Xenopus tropicalis Acyl-CoA dehydrogenase family member 9 (acad9)

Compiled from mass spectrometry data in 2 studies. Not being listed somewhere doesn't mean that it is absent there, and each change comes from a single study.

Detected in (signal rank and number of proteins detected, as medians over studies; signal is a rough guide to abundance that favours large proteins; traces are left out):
* embryo: no. 150 of 1900 (1 study)
* toe tip: no. 1200 of 2300 (1 study)
* toe tip with claw: no. 1200 of 2100 (1 study)
* back skin: no. 1200 of 2100 (1 study)